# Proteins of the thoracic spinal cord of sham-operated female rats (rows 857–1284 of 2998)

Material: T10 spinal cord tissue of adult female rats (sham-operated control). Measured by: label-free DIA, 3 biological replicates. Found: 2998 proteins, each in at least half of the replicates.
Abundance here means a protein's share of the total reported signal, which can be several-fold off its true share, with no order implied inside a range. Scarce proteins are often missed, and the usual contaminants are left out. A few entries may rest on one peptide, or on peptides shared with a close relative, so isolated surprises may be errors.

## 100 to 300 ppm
Gene name	Description
A1bg	Alpha-1B-glycoprotein
A2m	Alpha-2-macroglobulin
Aak1	AP2-associated protein kinase 1
Abcb9	ABC-type oligopeptide transporter ABCB9
Abhd14b	Putative protein-lysine deacylase ABHD14B
Acaa1a	3-ketoacyl-CoA thiolase A, peroxisomal
Acaa2	3-ketoacyl-CoA thiolase, mitochondrial
Acadm	Medium-chain specific acyl-CoA dehydrogenase, mitochondrial
Acads	Short-chain specific acyl-CoA dehydrogenase, mitochondrial
Acadvl	Very long-chain specific acyl-CoA dehydrogenase, mitochondrial
Aco1	Cytoplasmic aconitate hydratase
Actn1	Alpha-actinin-1
Actn4	Alpha-actinin-4
Acyp2	Acylphosphatase-2
Adam10	Disintegrin and metalloproteinase domain-containing protein 10
Add2	Beta-adducin
Aip	AH receptor-interacting protein
Ak3	GTP:AMP phosphotransferase AK3, mitochondrial
Akap12	A-kinase anchor protein 12
Akr1b7	Aldo-keto reductase family 1 member B7
Aldh1a1	Aldehyde dehydrogenase 1A1
Aldh4a1	Delta-1-pyrroline-5-carboxylate dehydrogenase, mitochondrial
Ambp	Protein AMBP
Ampd2	AMP deaminase 2
Anp32b	Acidic leucine-rich nuclear phosphoprotein 32 family member B
Anxa1	Annexin A1
Apeh	Acylamino-acid-releasing enzyme
Apex1	DNA repair nuclease/redox regulator APEX1
Arl1	ADP-ribosylation factor-like protein 1
Arl2	ADP-ribosylation factor-like protein 2
Arln	Sarcoplasmic/endoplasmic reticulum calcium ATPase regulator ARLN
Arrb1	Beta-arrestin-1
Asah1	Acid ceramidase
Asl	Argininosuccinate lyase
Atad1	Outer mitochondrial transmembrane helix translocase
Atg101	Autophagy-related protein 101
Atg3	Ubiquitin-like-conjugating enzyme ATG3
Atl1	Atlastin-1
Atp2b3	Plasma membrane calcium-transporting ATPase 3
Atp2b4	Plasma membrane calcium-transporting ATPase 4
Atp5if1	ATPase inhibitor, mitochondrial
Atp6ap1	V-type proton ATPase subunit S1
Atp6ap2	Renin receptor
Atxn10	Ataxin-10
Bckdha	2-oxoisovalerate dehydrogenase subunit alpha, mitochondrial
Bckdhb	2-oxoisovalerate dehydrogenase subunit beta, mitochondrial
Blmh	Bleomycin hydrolase
Blvra	Biliverdin reductase A
Bpnt1	3'(2'),5'-bisphosphate nucleotidase 1
Brox	BRO1 domain-containing protein BROX
Bzw1	eIF5-mimic protein 2
C1qa	Complement C1q subcomponent subunit A
Cadps	Calcium-dependent secretion activator 1
Calca	Calcitonin
Camk1	Calcium/calmodulin-dependent protein kinase type 1
Camk2g	Calcium/calmodulin-dependent protein kinase type II subunit gamma
Cap2	Adenylyl cyclase-associated protein 2
Capg	Macrophage-capping protein
Capza1	F-actin-capping protein subunit alpha-1
Carhsp1	Calcium-regulated heat stable protein 1
Cbs	Cystathionine beta-synthase
Cc2d1b	Coiled-coil and C2 domain-containing protein 1B
Cd151	CD151 antigen
Cd99l2	CD99 antigen-like protein 2
Cdh2	Cadherin-2
Cdk5	Cyclin-dependent kinase 5
Celf2	CUGBP Elav-like family member 2
Chmp3	Charged multivesicular body protein 3
Chp1	Calcineurin B homologous protein 1
Clec2l	C-type lectin domain family 2 member L
Clip2	CAP-Gly domain-containing linker protein 2
Clu	Clusterin
Cntn2	Contactin-2
Cog6	Conserved oligomeric Golgi complex subunit 6
Cops2	COP9 signalosome complex subunit 2
Cops4	COP9 signalosome complex subunit 4
Coro1b	Coronin-1B
Cox7b	Cytochrome c oxidase subunit 7B, mitochondrial
Cpe	Carboxypeptidase E
Cpne1	Copine-1
Cpt2	Carnitine O-palmitoyltransferase 2, mitochondrial
Cr1l	Complement component receptor 1-like protein
Crk	Adapter molecule crk
Crp	C-reactive protein
Csnk2b	Casein kinase II subunit beta
Ctbp1	C-terminal-binding protein 1
Ctbp2	C-terminal-binding protein 2
Cul3	Cullin-3
Cyb5r1	NADH-cytochrome b5 reductase 1
Cybrd1	Plasma membrane ascorbate-dependent reductase CYBRD1
Cyth1	Cytohesin-1
Czib	CXXC motif containing zinc binding protein
Dao	D-amino-acid oxidase
Dars1	Aspartate--tRNA ligase, cytoplasmic
Dbn1	Drebrin
Dbnl	Drebrin-like protein
Dctn1	Dynactin subunit 1
Dctn4	Dynactin subunit 4
Dcx	Neuronal migration protein doublecortin
Ddah1	N(G),N(G)-dimethylarginine dimethylaminohydrolase 1
Ddb1	DNA damage-binding protein 1
Ddost	Dolichyl-diphosphooligosaccharide--protein glycosyltransferase 48 kDa subunit
Ddx1	ATP-dependent RNA helicase DDX1
Ddx39b	Spliceosome RNA helicase Ddx39b
Decr1	2,4-dienoyl-CoA reductase [(3E)-enoyl-CoA-producing], mitochondrial
Dek	Protein DEK
Dhcr7	7-dehydrocholesterol reductase
Dnaja1	DnaJ homolog subfamily A member 1
Dnaja2	DnaJ homolog subfamily A member 2
Dnph1	5-hydroxymethyl-dUMP N-hydrolase
Dpp3	Dipeptidyl peptidase 3
Dpp6	A-type potassium channel modulatory protein DPP6
Dpp7	Dipeptidyl peptidase 2
Dtnb	Dystrobrevin beta
Dync1h1	Cytoplasmic dynein 1 heavy chain 1
Eci1	Enoyl-CoA delta isomerase 1, mitochondrial
Eci2	Enoyl-CoA delta isomerase 2
Ehd1	EH domain-containing protein 1
Eif3j	Eukaryotic translation initiation factor 3 subunit J
Eif4e	Eukaryotic translation initiation factor 4E
Eif5	Eukaryotic translation initiation factor 5
Eif6	Eukaryotic translation initiation factor 6
Elovl5	Very long chain fatty acid elongase 5
Emb	Embigin
Eml1	Echinoderm microtubule-associated protein-like 1
Eml2	Echinoderm microtubule-associated protein-like 2
Ermp1	Endoplasmic reticulum metallopeptidase 1
Esyt1	Extended synaptotagmin-1
Faf2	FAS-associated factor 2
Fahd1	Oxaloacetate tautomerase FAHD1, mitochondrial
Fam210a	Protein FAM210A
Fetub	Fetuin-B
Fga	Fibrinogen alpha chain
Fgb	Fibrinogen beta chain
Fgg	Fibrinogen gamma chain
Fhl1	Four and a half LIM domains protein 1
Flot2	Flotillin-2
Fnta	Protein farnesyltransferase/geranylgeranyltransferase type-1 subunit alpha
Fntb	Protein farnesyltransferase subunit beta
Folh1	Glutamate carboxypeptidase 2
Gad1	Glutamate decarboxylase 1
Gad2	Glutamate decarboxylase 2
Galm	Galactose mutarotase
Gamt	Guanidinoacetate N-methyltransferase
Gclm	Glutamate--cysteine ligase regulatory subunit
Gga3	ADP-ribosylation factor-binding protein GGA3
Gjc2	Gap junction gamma-2 protein
Gna11	Guanine nucleotide-binding protein subunit alpha-11
Gnaz	Guanine nucleotide-binding protein G(z) subunit alpha
Gnb4	Guanine nucleotide-binding protein subunit beta-4
Gnb5	Guanine nucleotide-binding protein subunit beta-5
Gng5	Guanine nucleotide-binding protein G(I)/G(S)/G(O) subunit gamma-5
Gng8	Guanine nucleotide-binding protein G(I)/G(S)/G(O) subunit gamma-8
Gnl1	Guanine nucleotide-binding protein-like 1
Gosr2	Golgi SNAP receptor complex member 2
Gpd2	Glycerol-3-phosphate dehydrogenase, mitochondrial
Gphn	Gephyrin
Gpm6b	Neuronal membrane glycoprotein M6-b
Gpr37	Prosaposin receptor GPR37
Gps1	COP9 signalosome complex subunit 1
Gsr	Glutathione reductase
Gss	Glutathione synthetase
Gstk1	Glutathione S-transferase kappa 1
Gstt2	Glutathione S-transferase theta-2
Gtf2b	Transcription initiation factor IIB
Gyg1	Glycogenin-1
Hadh	Hydroxyacyl-coenzyme A dehydrogenase, mitochondrial
Hck	Tyrosine-protein kinase HCK
Hexb	Beta-hexosaminidase subunit beta
Hnrnpa1	Heterogeneous nuclear ribonucleoprotein A1
Hnrnph2	Heterogeneous nuclear ribonucleoprotein H2
Hpcal1	Hippocalcin-like protein 1
Hras	GTPase HRas
Hsd17b11	Estradiol 17-beta-dehydrogenase 11
Hsdl2	Hydroxysteroid dehydrogenase-like protein 2
Hyou1	Hypoxia up-regulated protein 1
Iah1	Isoamyl acetate-hydrolyzing esterase 1 homolog
Immt	MICOS complex subunit Mic60
Itpa	Inosine triphosphate pyrophosphatase
Kars1	Lysine--tRNA ligase
Kcna2	Potassium voltage-gated channel subfamily A member 2
Kcnc3	Voltage-gated potassium channel KCNC3
Kcnj10	ATP-sensitive inward rectifier potassium channel 10
Khsrp	Far upstream element-binding protein 2
Kif21b	Kinesin-like protein KIF21B
Kif2a	Kinesin-like protein KIF2A
Kif5b	Kinesin-1 heavy chain
L1cam	Neural cell adhesion molecule L1
Lhpp	Phospholysine phosphohistidine inorganic pyrophosphate phosphatase
Lin7c	Protein lin-7 homolog C
Lmna	Prelamin-A/C
Lpcat3	Lysophospholipid acyltransferase 5
Lrrc57	Leucine-rich repeat-containing protein 57
Lrrc59	Leucine-rich repeat-containing protein 59
Lss	Lanosterol synthase
Lta4h	Leukotriene A-4 hydrolase
Lyz1	Lysozyme C-1
Lzic	Protein LZIC
M6pr	Cation-dependent mannose-6-phosphate receptor
Manf	Mesencephalic astrocyte-derived neurotrophic factor
Map2k1	Dual specificity mitogen-activated protein kinase kinase 1
Map2k2	Dual specificity mitogen-activated protein kinase kinase 2
Mapk10	Mitogen-activated protein kinase 10
Mapre1	Microtubule-associated protein RP/EB family member 1
Mlec	Malectin
Mob4	MOB-like protein phocein
Mpi	Mannose-6-phosphate isomerase
Mpst	3-mercaptopyruvate sulfurtransferase
Mri1	Methylthioribose-1-phosphate isomerase
Msmo1	Methylsterol monooxygenase 1
Mt3	Metallothionein-3
Mtarc2	Mitochondrial amidoxime reducing component 2
Mthfd1	C-1-tetrahydrofolate synthase, cytoplasmic
Mvk	Mevalonate kinase
Myo1d	Unconventional myosin-Id
Nap1l5	Nucleosome assembly protein 1-like 5
Naxe	NAD(P)H-hydrate epimerase
Ndufa5	NADH dehydrogenase [ubiquinone] 1 alpha subcomplex subunit 5
Negr1	Neuronal growth regulator 1
Nit1	Deaminated glutathione amidase
Nol3	Nucleolar protein 3
Nptx1	Neuronal pentraxin-1
Nrcam	Neuronal cell adhesion molecule
Nsfl1c	NSFL1 cofactor p47
Ntm	Neurotrimin
Nudt2	Bis(5'-nucleosyl)-tetraphosphatase [asymmetrical]
Nudt4	Diphosphoinositol polyphosphate phosphohydrolase 2
Nutf2	Nuclear transport factor 2
Oat	Ornithine aminotransferase, mitochondrial
Opa1	Dynamin-like GTPase OPA1, mitochondrial
Osbpl1a	Oxysterol-binding protein-related protein 1
Ostc	Oligosaccharyltransferase complex subunit OSTC
Ostf1	Osteoclast-stimulating factor 1
Oxr1	Oxidation resistance protein 1
P33monox	Putative monooxygenase p33MONOX
P3h1	Prolyl 3-hydroxylase 1
Pacsin2	Protein kinase C and casein kinase substrate in neurons 2 protein
Pafah1b3	Platelet-activating factor acetylhydrolase IB subunit alpha1
Pak1	Serine/threonine-protein kinase PAK 1
Pak2	Serine/threonine-protein kinase PAK 2
Pcbd1	Pterin-4-alpha-carbinolamine dehydratase
Pdcd10	Programmed cell death protein 10
Pdcd6ip	Programmed cell death 6-interacting protein
Pdxp	Chronophin
Pef1	Peflin
Pgp	Glycerol-3-phosphate phosphatase
Phka1	Phosphorylase b kinase regulatory subunit alpha, skeletal muscle isoform
Plcl1	Inactive phospholipase C-like protein 1
Pld3	5'-3' exonuclease PLD3
Plod2	Procollagen-lysine,2-oxoglutarate 5-dioxygenase 2
Plscr3	Phospholipid scramblase 3
Pon2	Serum paraoxonase/arylesterase 2
Por	NADPH--cytochrome P450 reductase
Ppm1a	Protein phosphatase 1A
Ppm1b	Protein phosphatase 1B
Ppme1	Protein phosphatase methylesterase 1
Ppp1ca	Serine/threonine-protein phosphatase PP1-alpha catalytic subunit
Ppp2r5b	Serine/threonine-protein phosphatase 2A 56 kDa regulatory subunit beta isoform
Ppp5c	Serine/threonine-protein phosphatase 5
Ppt1	Palmitoyl-protein thioesterase 1
Prkca	Protein kinase C alpha type
Prkcb	Protein kinase C beta type
Prkce	Protein kinase C epsilon type
Prrt2	Proline-rich transmembrane protein 2
Psma2	Proteasome subunit alpha type-2
Psmb5	Proteasome subunit beta type-5
Psmb7	Proteasome subunit beta type-7
Psmc2	26S proteasome regulatory subunit 7
Psmc3	26S proteasome regulatory subunit 6A
Psmc5	26S proteasome regulatory subunit 8
Psmd11	26S proteasome non-ATPase regulatory subunit 11
Psmd13	26S proteasome non-ATPase regulatory subunit 13
Psme2	Proteasome activator complex subunit 2
Psph	Phosphoserine phosphatase
Ptgds	Prostaglandin-H2 D-isomerase
Ptms	Parathymosin
Pttg1ip	Pituitary tumor-transforming gene 1 protein-interacting protein
Purb	Transcriptional regulator protein Pur-beta
Pvalb	Parvalbumin alpha
Pxn	Paxillin
Pycr3	Pyrroline-5-carboxylate reductase 3
Rab31	Ras-related protein Rab-31
Rab3b	Ras-related protein Rab-3B
Rab4b	Ras-related protein Rab-4B
Rab8b	Ras-related protein Rab-8B
Rabggta	Geranylgeranyl transferase type-2 subunit alpha
Rabggtb	Geranylgeranyl transferase type-2 subunit beta
Ralb	Ras-related protein Ral-B
Ralbp1	RalA-binding protein 1
Rbbp7	Histone-binding protein RBBP7
Rbp1	Retinol-binding protein 1
Rer1	Protein RER1
Rexo2	Oligoribonuclease, mitochondrial
Rgs7	Regulator of G-protein signaling 7
Rheb	GTP-binding protein Rheb
Rilpl2	RILP-like protein 2
Rnh1	Ribonuclease inhibitor
Rnpep	Aminopeptidase B
Rogdi	Protein rogdi homolog
Rph3a	Rabphilin-3A
Rpl10a	Large ribosomal subunit protein uL1
Rpl15	Large ribosomal subunit protein eL15
Rpl18	Large ribosomal subunit protein eL18
Rpl19	Large ribosomal subunit protein eL19
Rpl21	Large ribosomal subunit protein eL21
Rpl27	Large ribosomal subunit protein eL27
Rpl5	Large ribosomal subunit protein uL18
Rpl6	Large ribosomal subunit protein eL6
Rpl7a	Large ribosomal subunit protein eL8
Rpl9	Large ribosomal subunit protein uL6
Rpn1	Dolichyl-diphosphooligosaccharide--protein glycosyltransferase subunit 1
Rpn2	Dolichyl-diphosphooligosaccharide--protein glycosyltransferase subunit 2
Rps11	Small ribosomal subunit protein uS17
Rps15a	Small ribosomal subunit protein uS8
Rps17	Small ribosomal subunit protein eS17
Rps2	Small ribosomal subunit protein uS5
Rps21	Small ribosomal subunit protein eS21
Rps26	Small ribosomal subunit protein eS26
Rps27l	Small ribosomal subunit protein eS27-like
Rps28	Small ribosomal subunit protein eS28
Rps3a	Small ribosomal subunit protein eS1
Rps5	Small ribosomal subunit protein uS7
Rps7	Small ribosomal subunit protein eS7
Rras	Ras-related protein R-Ras
Rtcb	RNA-splicing ligase RtcB homolog
S1pr1	Sphingosine 1-phosphate receptor 1
Sacm1l	Phosphatidylinositol-3-phosphatase SAC1
Sarnp	SAP domain-containing ribonucleoprotein
Sbds	Ribosome maturation protein SBDS
Scamp1	Secretory carrier-associated membrane protein 1
Scg5	Neuroendocrine protein 7B2
Sec14l2	SEC14-like protein 2
Septin3	Neuronal-specific septin-3
Serinc5	Serine incorporator 5
Serpind1	Heparin cofactor 2
Serpinh1	Serpin H1
Sgtb	Small glutamine-rich tetratricopeptide repeat-containing protein beta
Sh3kbp1	SH3 domain-containing kinase-binding protein 1
Slc16a1	Monocarboxylate transporter 1
Slc22a17	Solute carrier family 22 member 17
Slc25a25	Mitochondrial adenyl nucleotide antiporter SLC25A25
Slc27a1	Long-chain fatty acid transport protein 1
Slc2a1	Solute carrier family 2, facilitated glucose transporter member 1
Slc2a3	Solute carrier family 2, facilitated glucose transporter member 3
Slc30a3	Probable proton-coupled zinc antiporter SLC30A3
Slc38a3	Sodium-coupled neutral amino acid transporter 3
Slc44a2	Choline transporter-like protein 2
Slc7a5	Large neutral amino acids transporter small subunit 1
Snca	Alpha-synuclein
Snx3	Sorting nexin-3
Snx5	Sorting nexin-5
Sord	Sorbitol dehydrogenase
Sparc	SPARC
Spr	Sepiapterin reductase
Srsf2	Serine/arginine-rich splicing factor 2
Ssr4	Translocon-associated protein subunit delta
Stoml2	Stomatin-like protein 2, mitochondrial
Strap	Serine-threonine kinase receptor-associated protein
Sub1	Activated RNA polymerase II transcriptional coactivator p15
Sult4a1	Sulfotransferase 4A1
Sumo3	Small ubiquitin-related modifier 3
Sv2b	Synaptic vesicle glycoprotein 2B
Sv2c	Synaptic vesicle glycoprotein 2C
Syncrip	Heterogeneous nuclear ribonucleoprotein Q
Syngr2	Synaptogyrin-2
Synj2bp	Synaptojanin-2-binding protein
Tars2	Threonine--tRNA ligase, mitochondrial
Tbca	Tubulin-specific chaperone A
Them4	Acyl-coenzyme A thioesterase THEM4
Thop1	Thimet oligopeptidase
Thtpa	Thiamine-triphosphatase
Timm22	Mitochondrial import inner membrane translocase subunit Tim22
Timm8a	Mitochondrial import inner membrane translocase subunit Tim8 A
Timm9	Mitochondrial import inner membrane translocase subunit Tim9
Tm9sf4	Transmembrane 9 superfamily member 4
Tmed10	Transmembrane emp24 domain-containing protein 10
Tmed9	Transmembrane emp24 domain-containing protein 9
Tmem11	Transmembrane protein 11, mitochondrial
Tmlhe	Trimethyllysine dioxygenase, mitochondrial
Tmod2	Tropomodulin-2
Tmpo	Lamina-associated polypeptide 2, isoform beta
Tollip	Toll-interacting protein
Tomm22	Mitochondrial import receptor subunit TOM22 homolog
Tomm34	Mitochondrial import receptor subunit TOM34
Tpp2	Tripeptidyl-peptidase 2
Tprg1l	Tumor protein p63-regulated gene 1-like protein
Trim2	Tripartite motif-containing protein 2
Tsc22d1	TSC22 domain family protein 1
Tsc22d3	TSC22 domain family protein 3
Tuba8	Tubulin alpha-8 chain
Twf1	Twinfilin-1
Txnrd1	Thioredoxin reductase 1, cytoplasmic
Uba5	Ubiquitin-like modifier-activating enzyme 5
Ube2d1	Ubiquitin-conjugating enzyme E2 D1
Ube2i	SUMO-conjugating enzyme UBC9
Ugdh	UDP-glucose 6-dehydrogenase
Ugt1a1	UDP-glucuronosyltransferase 1A1
Ugt8	2-hydroxyacylsphingosine 1-beta-galactosyltransferase
Urod	Uroporphyrinogen decarboxylase
Vkorc1l1	Vitamin K epoxide reductase complex subunit 1-like protein 1
Vmp1	Vacuole membrane protein 1
Vps29	Vacuolar protein sorting-associated protein 29
Vps4a	Vacuolar protein sorting-associated protein 4A
Wasl	Actin nucleation-promoting factor WASL
Wbp2	WW domain-binding protein 2
Xpnpep1	Xaa-Pro aminopeptidase 1
Yes1	Tyrosine-protein kinase Yes
Ykt6	Synaptobrevin homolog YKT6

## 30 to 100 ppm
Gene name	Name
Acsl1	Long-chain-fatty-acid--CoA ligase 1
Apoh	Beta-2-glycoprotein 1
Cdk18	Cyclin-dependent kinase 18
Cpt1a	Carnitine O-palmitoyltransferase 1, liver isoform
Cryab	Alpha-crystallin B chain
Drp2	Dystrophin-related protein 2
Eif2s1	Eukaryotic translation initiation factor 2 subunit 1
Epn2	Epsin-2
Ezr	Ezrin
Flot1	Flotillin-1
Fnbp1	Formin-binding protein 1
Gng7	Guanine nucleotide-binding protein G(I)/G(S)/G(O) subunit gamma-7
Jup	Junction plakoglobin
Myh10	Myosin-10
Ndufv3	NADH dehydrogenase [ubiquinone] flavoprotein 3, mitochondrial
Pcca	Propionyl-CoA carboxylase alpha chain, mitochondrial
Ppp2ca	Serine/threonine-protein phosphatase 2A catalytic subunit alpha isoform
Rnps1	RNA-binding protein with serine-rich domain 1
Rpl24	Large ribosomal subunit protein eL24
Trim3	Tripartite motif-containing protein 3